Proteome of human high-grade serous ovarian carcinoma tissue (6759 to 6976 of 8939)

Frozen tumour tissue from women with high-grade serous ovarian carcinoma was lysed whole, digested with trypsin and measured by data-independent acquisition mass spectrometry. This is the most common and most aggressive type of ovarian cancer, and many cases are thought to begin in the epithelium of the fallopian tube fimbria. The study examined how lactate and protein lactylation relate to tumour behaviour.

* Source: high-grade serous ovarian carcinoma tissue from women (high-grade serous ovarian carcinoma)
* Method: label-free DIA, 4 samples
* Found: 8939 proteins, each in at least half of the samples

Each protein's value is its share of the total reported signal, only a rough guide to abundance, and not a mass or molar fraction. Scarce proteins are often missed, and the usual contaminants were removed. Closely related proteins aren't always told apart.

rank	symbol	protein_id	protein_name	amount (ppm)	detected_in
6759	NUDT1	P36639	Oxidized purine nucleoside triphosphate hydrolase	6.3	4/4
6760	DOHH	Q9BU89	Deoxyhypusine hydroxylase	6.3	4/4
6761	ZNF664	Q8N3J9	Zinc finger protein 664	6.3	3/4
6762	CASTOR1	Q8WTX7	Cytosolic arginine sensor for mTORC1 subunit 1	6.3	4/4
6763	IFT52	Q9Y366	Intraflagellar transport protein 52 homolog	6.3	4/4
6764	SUPT7L	O94864	STAGA complex 65 subunit gamma	6.3	4/4
6765	MEX3A	A1L020	RNA-binding protein MEX3A	6.3	3/4
6766	DNAH1	Q9P2D7	Dynein axonemal heavy chain 1	6.3	2/4
6767	GINS1	Q14691	DNA replication complex GINS protein PSF1	6.3	4/4
6768	GAS6	Q14393	Growth arrest-specific protein 6	6.3	4/4
6769	SLC25A46	Q96AG3	Mitochondrial outer membrane protein SLC25A46	6.3	4/4
6770	ZNF592	Q92610	Zinc finger protein 592	6.2	3/4
6771	BHLHE41	Q9C0J9	Class E basic helix-loop-helix protein 41	6.2	3/4
6772	XPR1	Q9UBH6	Solute carrier family 53 member 1	6.2	4/4
6773	C1orf50	Q9BV19	Uncharacterized protein C1orf50	6.2	4/4
6774	MAML2	Q8IZL2	Mastermind-like protein 2	6.2	4/4
6775	IFT56	A0AVF1	Intraflagellar transport protein 56	6.2	4/4
6776	ALG3	Q92685	Dol-P-Man:Man(5)GlcNAc(2)-PP-Dol alpha-1,3-mannosyltransferase	6.2	4/4
6777	FRA10AC1	Q70Z53	Protein FRA10AC1	6.2	3/4
6778	KDM1B	Q8NB78	Lysine-specific histone demethylase 2	6.2	3/4
6779	C1GALT1	Q9NS00	Glycoprotein-N-acetylgalactosamine 3-beta-galactosyltransferase 1	6.2	4/4
6780	TM7SF3	Q9NS93	Transmembrane 7 superfamily member 3	6.2	4/4
6781	DTX3	Q8N9I9	Probable E3 ubiquitin-protein ligase DTX3	6.2	3/4
6782	SLC9A9	Q8IVB4	Sodium/hydrogen exchanger 9	6.2	4/4
6783	NDUFAF1	Q9Y375	Complex I intermediate-associated protein 30, mitochondrial	6.2	4/4
6784	EZH2	Q15910	Histone-lysine N-methyltransferase EZH2	6.2	3/4
6785	DNASE1L1	P49184	Deoxyribonuclease-1-like 1	6.2	4/4
6786	NAA40	Q86UY6	N-alpha-acetyltransferase 40	6.2	4/4
6787	SERPINA10	Q9UK55	Protein Z-dependent protease inhibitor	6.2	4/4
6788	SEMA4D	Q92854	Semaphorin-4D	6.2	4/4
6789	PPP1R35	Q8TAP8	Protein phosphatase 1 regulatory subunit 35	6.2	3/4
6790	CMIP	Q8IY22	C-Maf-inducing protein	6.2	3/4
6791	CNDP1	Q96KN2	Beta-Ala-His dipeptidase	6.2	4/4
6792	SSC5D	A1L4H1	Soluble scavenger receptor cysteine-rich domain-containing protein SSC5D	6.2	4/4
6793	DCBLD2	Q96PD2	Discoidin, CUB and LCCL domain-containing protein 2	6.2	4/4
6794	PTPN13	Q12923	Tyrosine-protein phosphatase non-receptor type 13	6.1	3/4
6795	CIBAR1	A1XBS5	CBY1-interacting BAR domain-containing protein 1	6.1	2/4
6796	DPH2	Q9BQC3	2-(3-amino-3-carboxypropyl)histidine synthase subunit 2	6.1	4/4
6797	DIP2C	Q9Y2E4	Disco-interacting protein 2 homolog C	6.1	4/4
6798	NRDE2	Q9H7Z3	Nuclear exosome regulator NRDE2	6.1	4/4
6799	CDC42EP1	Q00587	Cdc42 effector protein 1	6.1	4/4
6800	SYF2	O95926	Pre-mRNA-splicing factor SYF2	6.1	4/4
6801	WDR59	Q6PJI9	GATOR2 complex protein WDR59	6.1	4/4
6802	CBLL1	Q75N03	E3 ubiquitin-protein ligase Hakai	6.1	4/4
6803	ZNF318	Q5VUA4	Zinc finger protein 318	6.1	4/4
6804	PERP	Q96FX8	p53 apoptosis effector related to PMP-22	6.1	4/4
6805	MB21D2	Q8IYB1	Nucleotidyltransferase MB21D2	6.1	4/4
6806	KIF16B	Q96L93	Kinesin-like protein KIF16B	6.1	3/4
6807	DCHS1	Q96JQ0	Protocadherin-16	6.1	3/4
6808	PACSIN3	Q9UKS6	Protein kinase C and casein kinase substrate in neurons protein 3	6.1	4/4
6809	SYNGR1	O43759	Synaptogyrin-1	6.1	4/4
6810	URB1	O60287	Nucleolar pre-ribosomal-associated protein 1	6.1	4/4
6811	SIGLEC1	Q9BZZ2	Sialoadhesin	6.1	4/4
6812	TNRC6B	Q9UPQ9	Trinucleotide repeat-containing gene 6B protein	6.1	4/4
6813	D2HGDH	Q8N465	D-2-hydroxyglutarate dehydrogenase, mitochondrial	6.1	4/4
6814	IGLV3-1	P01715	Immunoglobulin lambda variable 3-1	6.1	4/4
6815	LPCAT4	Q643R3	Lysophospholipid acyltransferase LPCAT4	6.1	4/4
6816	FERMT1	Q9BQL6	Fermitin family homolog 1	6.1	4/4
6817	CDK17	Q00537	Cyclin-dependent kinase 17	6.1	4/4
6818	TAOK2	Q9UL54	Serine/threonine-protein kinase TAO2	6.1	4/4
6819	PMF1	Q6P1K2	Polyamine-modulated factor 1	6	4/4
6820	KANK3	Q6NY19	KN motif and ankyrin repeat domain-containing protein 3	6	4/4
6821	ESF1	Q9H501	ESF1 homolog	6	4/4
6822	ITGA4	P13612	Integrin alpha-4	6	4/4
6823	AGTPBP1	Q9UPW5	Cytosolic carboxypeptidase 1	6	4/4
6824	TRIM59	Q8IWR1	Tripartite motif-containing protein 59	6	4/4
6825	PRR12	Q9ULL5	Proline-rich protein 12	6	3/4
6826	IFT20	Q8IY31	Intraflagellar transport protein 20 homolog	6	4/4
6827	EIF4EBP2	Q13542	Eukaryotic translation initiation factor 4E-binding protein 2	6	4/4
6828	ZNRF2	Q8NHG8	E3 ubiquitin-protein ligase ZNRF2	6	4/4
6829	TXNL4B	Q9NX01	Thioredoxin-like protein 4B	6	4/4
6830	CELSR1	Q9NYQ6	Cadherin EGF LAG seven-pass G-type receptor 1	6	4/4
6831	SAYSD1	Q9NPB0	SAYSvFN domain-containing protein 1	6	4/4
6832	TRIM14	Q14142	Tripartite motif-containing protein 14	6	3/4
6833	B4GALT7	Q9UBV7	Beta-1,4-galactosyltransferase 7	6	4/4
6834	SOWAHC	Q53LP3	Ankyrin repeat domain-containing protein SOWAHC	6	4/4
6835	SERINC5	Q86VE9	Serine incorporator 5	6	4/4
6836	LETMD1	Q6P1Q0	LETM1 domain-containing protein 1	6	4/4
6837	ADCY5	O95622	Adenylate cyclase type 5	6	4/4
6838	TSEN15	Q8WW01	tRNA-splicing endonuclease subunit Sen15	6	4/4
6839	DOP1B	Q9Y3R5	Protein DOP1B	6	4/4
6840	GPATCH4	Q5T3I0	G patch domain-containing protein 4	6	4/4
6841	CALHM5	Q8N5C1	Calcium homeostasis modulator protein 5	6	4/4
6842	ZMYM6	O95789	Zinc finger MYM-type protein 6	6	2/4
6843	TTK	P33981	Dual specificity protein kinase TTK	6	4/4
6844	DENND6A	Q8IWF6	Protein DENND6A	6	4/4
6845	WWC2	Q6AWC2	Protein WWC2	6	3/4
6846	STK11IP	Q8N1F8	Serine/threonine-protein kinase 11-interacting protein	6	4/4
6847	NFX1	Q12986	Transcriptional repressor NF-X1	6	4/4
6848	CD48	P09326	CD48 antigen	6	3/4
6849	HGSNAT	Q68CP4	Heparan-alpha-glucosaminide N-acetyltransferase	6	4/4
6850	DEF6	Q9H4E7	Differentially expressed in FDCP 6 homolog	6	4/4
6851	PLD2	O14939	Phospholipase D2	5.9	4/4
6852	MEF2D	Q14814	Myocyte-specific enhancer factor 2D	5.9	4/4
6853	BAP1	Q92560	Ubiquitin carboxyl-terminal hydrolase BAP1	5.9	4/4
6854	TRIM27	P14373	Zinc finger protein RFP	5.9	4/4
6855	BCL7B	Q9BQE9	B-cell CLL/lymphoma 7 protein family member B	5.9	4/4
6856	KTI12	Q96EK9	Protein KTI12 homolog	5.9	4/4
6857	GPD1	P21695	Glycerol-3-phosphate dehydrogenase [NAD(+)], cytoplasmic	5.9	3/4
6858	IRAG1	Q9Y6F6	Inositol 1,4,5-triphosphate receptor associated 1	5.9	3/4
6859	MTURN	Q8N3F0	Maturin	5.9	4/4
6860	LOX	P28300	Protein-lysine 6-oxidase	5.9	4/4
6861	MBLAC2	Q68D91	Acyl-coenzyme A thioesterase MBLAC2	5.9	4/4
6862	FAM174A	Q8TBP5	Membrane protein FAM174A	5.9	4/4
6863	TRPM4	Q8TD43	Transient receptor potential cation channel subfamily M member 4	5.9	4/4
6864	CLEC14A	Q86T13	C-type lectin domain family 14 member A	5.9	4/4
6865	PKNOX1	P55347	Homeobox protein PKNOX1	5.9	4/4
6866	MPDZ	O75970	Multiple PDZ domain protein	5.9	4/4
6867	GTF2E2	P29084	Transcription initiation factor IIE subunit beta	5.9	4/4
6868	GBP5	Q96PP8	Guanylate-binding protein 5	5.9	4/4
6869	USP13	Q92995	Ubiquitin carboxyl-terminal hydrolase 13	5.9	4/4
6870	ZFAND3	Q9H8U3	AN1-type zinc finger protein 3	5.9	4/4
6871	SEPTIN5	Q99719	Septin-5	5.9	4/4
6872	XAF1	Q6GPH4	XIAP-associated factor 1	5.9	4/4
6873	MUTYH	Q9UIF7	Adenine DNA glycosylase	5.9	4/4
6874	STIM2	Q9P246	Stromal interaction molecule 2	5.9	4/4
6875	ZNF740	Q8NDX6	Zinc finger protein 740	5.9	4/4
6876	TFAP4	Q01664	Transcription factor AP-4	5.9	3/4
6877	IFT122	Q9HBG6	Intraflagellar transport protein 122 homolog	5.9	4/4
6878	NSMCE3	Q96MG7	Non-structural maintenance of chromosomes element 3 homolog	5.8	4/4
6879	FIG4	Q92562	Polyphosphoinositide phosphatase	5.8	4/4
6880	PNMA1	Q8ND90	Paraneoplastic antigen Ma1	5.8	4/4
6881	GMIP	Q9P107	GEM-interacting protein	5.8	4/4
6882	FMNL3	Q8IVF7	Formin-like protein 3	5.8	4/4
6883	RAB19	A4D1S5	Ras-related protein Rab-19	5.8	4/4
6884	RNF13	O43567	E3 ubiquitin-protein ligase RNF13	5.8	4/4
6885	EFNB2	P52799	Ephrin-B2	5.8	3/4
6886	RNF169	Q8NCN4	E3 ubiquitin-protein ligase RNF169	5.8	3/4
6887	SMARCAL1	Q9NZC9	SWI/SNF-related matrix-associated actin-dependent regulator of chromatin subfamily A-like protein 1	5.8	4/4
6888	STEAP1	Q9UHE8	STEAP1 protein	5.8	3/4
6889	CDK5RAP1	Q96SZ6	Mitochondrial tRNA methylthiotransferase CDK5RAP1	5.8	3/4
6890	IFT80	Q9P2H3	Intraflagellar transport protein 80 homolog	5.8	4/4
6891	RILP	Q96NA2	Rab-interacting lysosomal protein	5.8	4/4
6892	ENGASE	Q8NFI3	Cytosolic endo-beta-N-acetylglucosaminidase	5.8	4/4
6893	UBN2	Q6ZU65	Ubinuclein-2	5.8	3/4
6894	SESTD1	Q86VW0	SEC14 domain and spectrin repeat-containing protein 1	5.8	4/4
6895	RAPGEF3	O95398	Rap guanine nucleotide exchange factor 3	5.8	4/4
6896	MED6	O75586	Mediator of RNA polymerase II transcription subunit 6	5.8	4/4
6897	PLAT	P00750	Tissue-type plasminogen activator	5.8	4/4
6898	BACH1	O14867	Transcription regulator protein BACH1	5.8	4/4
6899	GTF3C6	Q969F1	General transcription factor 3C polypeptide 6	5.8	4/4
6900	WASF1	Q92558	Actin-binding protein WASF1	5.8	4/4
6901	WDTC1	Q8N5D0	WD and tetratricopeptide repeats protein 1	5.8	4/4
6902	URB2	Q14146	Unhealthy ribosome biogenesis protein 2 homolog	5.8	4/4
6903	AKAP10	O43572	A-kinase anchor protein 10, mitochondrial	5.8	3/4
6904	TRIM3	O75382	Tripartite motif-containing protein 3	5.8	4/4
6905	ZNF516	Q92618	Zinc finger protein 516	5.8	3/4
6906	GOLGA1	Q92805	Golgin subfamily A member 1	5.8	4/4
6907	MALSU1	Q96EH3	Mitochondrial assembly of ribosomal large subunit protein 1	5.7	4/4
6908	SLC2A5	P22732	Solute carrier family 2, facilitated glucose transporter member 5	5.7	4/4
6909	SAP30	O75446	Histone deacetylase complex subunit SAP30	5.7	4/4
6910	NEXN	Q0ZGT2	Nexilin	5.7	4/4
6911	MPPED2	Q15777	Metallophosphoesterase MPPED2	5.7	3/4
6912	TLR2	O60603	Toll-like receptor 2	5.7	4/4
6913	IRAK1	P51617	Interleukin-1 receptor-associated kinase 1	5.7	4/4
6914	CDC34	P49427	Ubiquitin-conjugating enzyme E2 R1	5.7	4/4
6915	LDLR	P01130	Low-density lipoprotein receptor	5.7	4/4
6916	TRPS1	Q9UHF7	Zinc finger transcription factor Trps1	5.7	4/4
6917	PRRC2B	Q5JSZ5	Protein PRRC2B	5.7	4/4
6918	SLC1A4	P43007	Neutral amino acid transporter A	5.7	3/4
6919	ACOT4	Q8N9L9	Peroxisomal succinyl-coenzyme A thioesterase	5.7	4/4
6920	CEP44	Q9C0F1	Centrosomal protein of 44 kDa	5.7	4/4
6921	ANKRD50	Q9ULJ7	Ankyrin repeat domain-containing protein 50	5.7	3/4
6922	SMPD1	P17405	Sphingomyelin phosphodiesterase	5.7	4/4
6923	FAM98C	Q17RN3	Protein FAM98C	5.7	4/4
6924	VTI1A	Q96AJ9	Vesicle transport through interaction with t-SNAREs homolog 1A	5.7	4/4
6925	SLC9A1	P19634	Sodium/hydrogen exchanger 1	5.7	4/4
6926	SIKE1	Q9BRV8	Suppressor of IKBKE 1	5.7	4/4
6927	FEZ2	Q9UHY8	Fasciculation and elongation protein zeta-2	5.7	4/4
6928	GGT7	Q9UJ14	Glutathione hydrolase 7	5.7	4/4
6929	TOP2A	P11388	DNA topoisomerase 2-alpha	5.7	4/4
6930	ASAP2	O43150	Arf-GAP with SH3 domain, ANK repeat and PH domain-containing protein 2	5.7	4/4
6931	DFFB	O76075	DNA fragmentation factor subunit beta	5.7	4/4
6932	DNAJB14	Q8TBM8	DnaJ homolog subfamily B member 14	5.7	4/4
6933	EPG5	Q9HCE0	Ectopic P granules protein 5 homolog	5.7	4/4
6934	ELP6	Q0PNE2	Elongator complex protein 6	5.7	4/4
6935	COX11	Q9Y6N1	Cytochrome c oxidase assembly protein COX11, mitochondrial	5.7	4/4
6936	NVL	O15381	Nuclear valosin-containing protein-like	5.7	4/4
6937	SCARA3	Q6AZY7	Scavenger receptor class A member 3	5.6	3/4
6938	SLC20A2	Q08357	Sodium-dependent phosphate transporter 2	5.6	4/4
6939	IL6ST	P40189	Interleukin-6 receptor subunit beta	5.6	4/4
6940	TTC21B	Q7Z4L5	Tetratricopeptide repeat protein 21B	5.6	4/4
6941	TTC17	Q96AE7	Tetratricopeptide repeat protein 17	5.6	4/4
6942	DPYSL5	Q9BPU6	Dihydropyrimidinase-related protein 5	5.6	3/4
6943	AMACR	Q9UHK6	Alpha-methylacyl-CoA racemase	5.6	4/4
6944	DNAL1	Q4LDG9	Dynein axonemal light chain 1	5.6	4/4
6945	BRD3	Q15059	Bromodomain-containing protein 3	5.6	4/4
6946	CDK13	Q14004	Cyclin-dependent kinase 13	5.6	4/4
6947	RAF1	P04049	RAF proto-oncogene serine/threonine-protein kinase	5.6	4/4
6948	SLC4A7	Q9Y6M7	Sodium bicarbonate cotransporter 3	5.6	4/4
6949	RHBDD3	Q9Y3P4	Rhomboid domain-containing protein 3	5.6	4/4
6950	DHX8	Q14562	ATP-dependent RNA helicase DHX8	5.6	4/4
6951	MFSD3	Q96ES6	Major facilitator superfamily domain-containing protein 3	5.6	4/4
6952	IGHV1-18	A0A0C4DH31	Immunoglobulin heavy variable 1-18	5.6	4/4
6953	PHAF1	Q9BSU1	Phagosome assembly factor 1	5.6	4/4
6954	TPPP	O94811	Tubulin polymerization-promoting protein	5.6	4/4
6955	NDUFAF6	Q330K2	NADH dehydrogenase (ubiquinone) complex I, assembly factor 6	5.6	4/4
6956	STAP2	Q9UGK3	Signal-transducing adaptor protein 2	5.6	4/4
6957	B4GAT1	O43505	Beta-1,4-glucuronyltransferase 1	5.6	4/4
6958	PTPRM	P28827	Receptor-type tyrosine-protein phosphatase mu	5.6	4/4
6959	FILIP1L	Q4L180	Filamin A-interacting protein 1-like	5.6	4/4
6960	PKIG	Q9Y2B9	cAMP-dependent protein kinase inhibitor gamma	5.6	4/4
6961	ADCK1	Q86TW2	AarF domain-containing protein kinase 1	5.6	4/4
6962	ADH1B	P00325	All-trans-retinol dehydrogenase [NAD(+)] ADH1B	5.6	3/4
6963	EPB41L4A	Q9HCS5	Band 4.1-like protein 4A	5.6	3/4
6964	ZSCAN18	Q8TBC5	Zinc finger and SCAN domain-containing protein 18	5.6	4/4
6965	STEEP1	Q9H5V9	STING ER exit protein	5.5	4/4
6966	SLC25A23	Q9BV35	Mitochondrial adenyl nucleotide antiporter SLC25A23	5.5	4/4
6967	DOCK6	Q96HP0	Dedicator of cytokinesis protein 6	5.5	4/4
6968	HELZ	P42694	Probable helicase with zinc finger domain	5.5	4/4
6969	ELP4	Q96EB1	Elongator complex protein 4	5.5	4/4
6970	CEP170B	Q9Y4F5	Centrosomal protein of 170 kDa protein B	5.5	4/4
6971	ACP3	P15309	Prostatic acid phosphatase	5.5	4/4
6972	ZNFX1	Q9P2E3	NFX1-type zinc finger-containing protein 1	5.5	4/4
6973	IL31RA	Q8NI17	Interleukin-31 receptor subunit alpha	5.5	3/4
6974	NSMCE2	Q96MF7	E3 SUMO-protein ligase NSE2	5.5	4/4
6975	GATAD1	Q8WUU5	GATA zinc finger domain-containing protein 1	5.5	4/4
6976	IGKV2D-29	A0A075B6S2	Immunoglobulin kappa variable 2D-29	5.5	3/4